== Ceramide species in human Huh7 hepatoma cells fed deuterated oleate ==

Huh7 human hepatoma cells were kept in delipidated medium and given albumin-bound oleate carrying nine deuterium atoms for two days. Ceramides were then measured by targeted LC-MS/MS. Oleate is the common cis C18:1 fatty acid, and the label lets ceramides built from the supplied fatty acid be told apart from those made from pre-existing or newly synthesised fatty acids.

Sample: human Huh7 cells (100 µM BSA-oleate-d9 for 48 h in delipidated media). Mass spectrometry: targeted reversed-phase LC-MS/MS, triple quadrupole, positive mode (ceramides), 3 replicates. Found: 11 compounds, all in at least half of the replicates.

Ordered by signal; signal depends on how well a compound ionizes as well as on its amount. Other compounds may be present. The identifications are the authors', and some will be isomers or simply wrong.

Cer 18:1;O2/24:0
Cer 18:1;O2/16:0
Cer 18:1;O2/24:1
Cer 18:1;O2/22:0
Cer 18:1;O2/23:0
Cer 20:1;O2/24:0	detected in 2 of 3
Cer 18:1;O2/26:1
Cer 20:1;O2/24:1
Cer 18:1;O2/25:0
Cer 18:1;O2/26:0	detected in 2 of 3
Cer 18:1;O2/20:0

Very-long-chain (C22–C26) and palmitoyl (C16:0) ceramides on a sphingosine (d18:1) backbone predominate, as expected from the ceramide synthases active in liver-derived cells. Minor d20:1-based species are also present.